**LOC100790882 indole-3-glycerol-phosphate synthase, Glycine max**

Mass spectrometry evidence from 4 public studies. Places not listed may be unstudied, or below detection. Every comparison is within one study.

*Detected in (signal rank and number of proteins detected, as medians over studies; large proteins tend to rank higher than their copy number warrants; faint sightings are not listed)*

tofu: no. 520 of 1300 (1 study)
alternative protein food: no. 1100 of 4300 (1 study)
root: no. 1600 of 5500 (1 study)
leaf: no. 1300 of 1900 (1 study)